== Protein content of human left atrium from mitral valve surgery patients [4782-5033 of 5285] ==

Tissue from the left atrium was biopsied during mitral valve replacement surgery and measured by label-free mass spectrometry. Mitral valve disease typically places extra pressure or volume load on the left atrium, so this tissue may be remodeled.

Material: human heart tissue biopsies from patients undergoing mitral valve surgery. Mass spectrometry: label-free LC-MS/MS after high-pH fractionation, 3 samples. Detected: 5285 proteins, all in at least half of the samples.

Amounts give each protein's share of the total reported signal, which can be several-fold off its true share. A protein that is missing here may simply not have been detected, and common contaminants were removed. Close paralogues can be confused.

Rank,Gene,Protein id,Abundance (ppm)
4782,PLEKHA1,Q9HB21,1.3
4783,BECN1,Q14457,1.3
4784,SCG2,P13521,1.3
4785,VPS8,Q8N3P4,1.3
4786,CFAP36,Q96G28,1.3
4787,AFG2B,Q9BVQ7,1.3
4788,CCDC12,ENSP00000292314,1.3
4789,HDAC6,Q9UBN7,1.3
4790,HOMER2,Q9NSB8,1.3
4791,UQCC1,Q9NVA1,1.3
4792,GK2,Q14410,1.3
4793,PRMT3,O60678,1.3
4794,FBXO30,Q8TB52,1.3
4795,CTHRC1,Q96CG8,1.3
4796,C2orf76,Q3KRA6,1.3
4797,C1orf53,Q5VUE5,1.3
4798,BRAP,Q7Z569,1.3
4799,ADAM17,P78536,1.3
4800,UNC119B,A6NIH7,1.3
4801,RHBDF1,Q96CC6,1.3
4802,ATP2A3,Q93084,1.3
4803,EFHD2,Q96C19,1.3
4804,ADIPOQ,Q15848,1.3
4805,SREK1,Q8WXA9,1.3
4806,BMP2K,ENSP00000334836,1.3
4807,PTPMT1,Q8WUK0,1.3
4808,DLGAP4,Q9Y2H0,1.3
4809,ZDHHC5,Q9C0B5,1.3
4810,SASH1,O94885,1.3
4811,PPP4R3A,Q6IN85,1.3
4812,ABLIM2,Q6H8Q1,1.3
4813,ATP2C1,P98194,1.3
4814,SS18,Q15532,1.3
4815,NECTIN2,Q92692,1.3
4816,NUP50,Q9UKX7,1.3
4817,ERBB2,P04626,1.3
4818,PCK1,P35558,1.3
4819,KIAA1671,Q9BY89,1.3
4820,WBP11,Q9Y2W2,1.3
4821,C4BPB,P20851,1.2
4822,RENBP,P51606,1.2
4823,NUP37,Q8NFH4,1.2
4824,RAB11FIP1,Q6WKZ4,1.2
4825,AAAS,Q9NRG9,1.2
4826,F8A1,P23610,1.2
4827,CD74,P04233,1.2
4828,OSBPL2,Q9H1P3,1.2
4829,POLR1C,ENSP00000361465,1.2
4830,ALG11,Q2TAA5,1.2
4831,EPS8L2,Q9H6S3,1.2
4832,OTUD4,Q01804,1.2
4833,TDRKH,Q9Y2W6,1.2
4834,JMJD6,Q6NYC1,1.2
4835,RAB2B,Q8WUD1,1.2
4836,CD2BP2,O95400,1.2
4837,SLC4A1AP,ENSP00000479964,1.2
4838,PPAT,Q06203,1.2
4839,NMRAL1,Q9HBL8,1.2
4840,SLC25A40,Q8TBP6,1.2
4841,IDI1,Q13907,1.2
4842,IGFBP3,P17936,1.2
4843,SEC61A1/SEC61A2,P61619,1.2
4844,MCFD2,Q8NI22,1.2
4845,SVIP,Q8NHG7,1.2
4846,PLIN2,Q99541,1.2
4847,CCPG1,Q9ULG6,1.2
4848,BCL2L1,Q07817,1.2
4849,TNFAIP8,O95379,1.2
4850,ASAP1,Q9ULH1,1.2
4851,CCDC8,Q9H0W5,1.2
4852,RPRD2,Q5VT52,1.2
4853,NOP2,P46087,1.2
4854,DNAAF5,Q86Y56,1.2
4855,NECAP2,Q9NVZ3,1.2
4856,MRTFB,Q9ULH7,1.2
4857,DDX18,Q9NVP1,1.2
4858,MTMR14,Q8NCE2,1.2
4859,NUP160,ENSP00000367721,1.2
4860,NUP35,Q8NFH5,1.2
4861,WDR41,Q9HAD4,1.1
4862,PHLDB2,Q86SQ0,1.1
4863,AMPD2,Q01433,1.1
4864,RFC3,P40938,1.1
4865,RBMS3,Q6XE24,1.1
4866,ZNF428,Q96B54,1.1
4867,CYBA,P13498,1.1
4868,LRIG1,Q96JA1,1.1
4869,LSM14B,Q9BX40,1.1
4870,NUP107,P57740,1.1
4871,DNAJC21,Q5F1R6,1.1
4872,METTL15,A6NJ78,1.1
4873,SSR3,Q9UNL2,1.1
4874,PET117,Q6UWS5,1.1
4875,NEFL,P07196,1.1
4876,MSH3,P20585,1.1
4877,PIGN,O95427,1.1
4878,FAM107B,Q9H098,1.1
4879,ASH2L,Q9UBL3,1.1
4880,NOSIP,Q9Y314,1.1
4881,ENSG00000250232,ENSP00000365536,1.1
4882,C2orf69,Q8N8R5,1.1
4883,GAK,O14976,1.1
4884,CPSF2,Q9P2I0,1.1
4885,ZNFX1,Q9P2E3,1.1
4886,AGAP3,Q96P47,1.1
4887,KIF1B,O60333,1.1
4888,EIF2D,P41214,1.1
4889,OSBPL11,Q9BXB4,1.1
4890,CASP3,P42574,1.1
4891,CADM2,Q8N3J6,1.1
4892,MYADM,Q96S97,1.1
4893,NCF2,P19878,1.1
4894,IVNS1ABP,Q9Y6Y0,1.1
4895,ATM,Q13315,1.1
4896,FEN1,P39748,1.1
4897,UNK,Q9C0B0,1.1
4898,NAA30,Q147X3,1.1
4899,MTERF2,Q49AM1,1.1
4900,RPS6KB1,P23443,1.1
4901,HVCN1,Q96D96,1.1
4902,DCLK2,Q8N568,1.1
4903,COL16A1,Q07092,1.1
4904,SLC7A6OS,Q96CW6,1.1
4905,TRIQK,Q629K1,1.1
4906,SUPT6H,Q7KZ85,1.1
4907,ZSCAN18,Q8TBC5,1.1
4908,ARHGAP24,Q8N264,1.1
4909,ZC2HC1A,Q96GY0,1.1
4910,CD300LG,Q6UXG3,1.1
4911,TRIR,Q9BQ61,1.1
4912,NCOA5,Q9HCD5,1
4913,DDX50,Q9BQ39,1
4914,MSH2,P43246,1
4915,DDX28,Q9NUL7,1
4916,PARN,O95453,1
4917,IL33,O95760,1
4918,GPAM,Q9HCL2,1
4919,NANP,Q8TBE9,1
4920,KDM3B,Q7LBC6,1
4921,CUEDC2,Q9H467,1
4922,QRICH1,Q2TAL8,1
4923,CDNF,Q49AH0,1
4924,MROH1,Q8NDA8,1
4925,TBX20,Q9UMR3,1
4926,FPGT,ENSP00000359935,1
4927,SESTD1,Q86VW0,1
4928,POLE3,Q9NRF9,1
4929,KCTD21,Q4G0X4,1
4930,TNIP2,Q8NFZ5,1
4931,DPP4,P27487,1
4932,OGFOD3,Q6PK18,1
4933,WASF3,Q9UPY6,1
4934,AGPAT2,O15120,1
4935,PPDPF,Q9H3Y8,1
4936,TOP3B,O95985,1
4937,SELL,P14151,1
4938,KDM1A,O60341,1
4939,GORASP1,Q9BQQ3,1
4940,PNPLA2,Q96AD5,1
4941,DVL2,O14641,1
4942,PTK7,Q13308,0.99
4943,PBRM1,Q86U86,0.98
4944,SMOC2,Q9H3U7,0.98
4945,RANBP6,O60518,0.98
4946,ABTB2,Q8N961,0.98
4947,NOSTRIN,Q8IVI9,0.97
4948,IWS1,Q96ST2,0.97
4949,OAS2,P29728,0.97
4950,SLC25A19,Q9HC21,0.97
4951,TBC1D22A,Q8WUA7,0.97
4952,ARL6IP4,Q66PJ3,0.96
4953,DOCK11,Q5JSL3,0.95
4954,KLHL30,Q0D2K2,0.95
4955,DNAJC1,Q96KC8,0.95
4956,DCP1A,Q9NPI6,0.94
4957,ZFYVE1,Q9HBF4,0.94
4958,PPP1R18,Q6NYC8,0.94
4959,NCOA1,Q15788,0.94
4960,STXBP2,Q15833,0.93
4961,GCFC2,P16383,0.93
4962,STON1,Q9Y6Q2,0.92
4963,WTAP,Q15007,0.92
4964,USP11,P51784,0.92
4965,DUSP22,Q9NRW4,0.92
4966,CPSF1,Q10570,0.92
4967,CPM,P14384,0.92
4968,FAM169A,Q9Y6X4,0.91
4969,PPWD1,Q96BP3,0.91
4970,AUP1,Q9Y679,0.91
4971,INTS11,Q5TA45,0.91
4972,RETREG1,Q9H6L5,0.91
4973,TCEA3,O75764,0.91
4974,TRAPPC1,Q9Y5R8,0.91
4975,MTERF3,Q96E29,0.9
4976,SIKE1,Q9BRV8,0.9
4977,ATG12,O94817,0.9
4978,TIA1,P31483,0.9
4979,KCTD9,Q7L273,0.9
4980,UBE2G2,P60604,0.9
4981,PTPN2,P17706,0.9
4982,METTL13,Q8N6R0,0.9
4983,ARB2A,Q8WUF8,0.89
4984,YY1/YY2,P25490,0.89
4985,ALG1,Q9BT22,0.89
4986,GRB10,Q13322,0.89
4987,ZNF185,O15231,0.89
4988,IPO11,Q9UI26,0.88
4989,MORF4L1,Q9UBU8,0.88
4990,RB1CC1,Q8TDY2,0.88
4991,DPF2,Q92785,0.88
4992,LPCAT1,Q8NF37,0.87
4993,LRCH1,Q9Y2L9,0.87
4994,WIPF2,Q8TF74,0.87
4995,RFC4,P35249,0.87
4996,HEMK2,Q9Y5N5,0.87
4997,SPECC1,Q5M775,0.87
4998,CTBS,Q01459,0.87
4999,CFHR5,Q9BXR6,0.87
5000,EXOSC3,Q9NQT5,0.87
5001,MTRR,Q9UBK8,0.87
5002,DMXL1,ENSP00000439479,0.87
5003,FHIP2B,Q86V87,0.86
5004,IMPA2,O14732,0.86
5005,CAMSAP2,Q08AD1,0.86
5006,APBB2,Q92870,0.86
5007,EMC4,Q5J8M3,0.86
5008,PARP14,Q460N5,0.86
5009,RBM22,Q9NW64,0.86
5010,MYBBP1A,Q9BQG0,0.86
5011,STAT2,P52630,0.86
5012,SMCR8,Q8TEV9,0.86
5013,ARMC8,Q8IUR7,0.86
5014,RIPK1,Q13546,0.86
5015,MDN1,Q9NU22,0.85
5016,NMNAT1,Q9HAN9,0.85
5017,USP39,Q53GS9,0.85
5018,CDC42EP1,Q00587,0.85
5019,KALRN,O60229,0.84
5020,EIF4E2,O60573,0.84
5021,PEBP4,Q96S96,0.84
5022,HDAC5,Q9UQL6,0.84
5023,PES1,O00541,0.84
5024,PHAF1,Q9BSU1,0.84
5025,PLPP3,O14495,0.84
5026,RAPGEF2,Q9Y4G8,0.84
5027,TAF7,Q15545,0.84
5028,DBR1,Q9UK59,0.83
5029,SRGAP2B/SRGAP2C/SRGAP2/…,P0DMP2,0.83
5030,VIPAS39,Q9H9C1,0.83
5031,GDPD1,Q8N9F7,0.83
5032,CD38,P28907,0.83
5033,MPP2,ENSP00000428182,0.83